Title: Small molecules identified in extracts of wild-type Bacillus subtilis cultures

Extracts of wild-type Bacillus subtilis cultures were analysed by untargeted liquid chromatography–tandem mass spectrometry, and compounds were named by matching fragment spectra to reference libraries. The study compared these cultures with a mutant lacking the srf operon. That operon encodes the nonribosomal peptide synthetase that makes surfactin, a cyclic lipopeptide surfactant of this bacterium.

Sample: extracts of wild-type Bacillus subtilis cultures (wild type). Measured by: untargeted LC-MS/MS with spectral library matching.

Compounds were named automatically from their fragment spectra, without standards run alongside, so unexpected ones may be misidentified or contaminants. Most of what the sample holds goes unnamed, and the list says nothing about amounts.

- Asp-Phe
- C10:0 N-Acyl arginine
- cyclo(Tyr-Pro)
- Tyrosyl-proline

cyclo(Tyr-Pro) is a diketopiperazine made by many bacteria, including Bacillus species. The linear dipeptides Tyr-Pro and Asp-Phe may come from peptides in the growth medium or from protein breakdown, rather than from dedicated biosynthesis. This is far from a full inventory of the extract.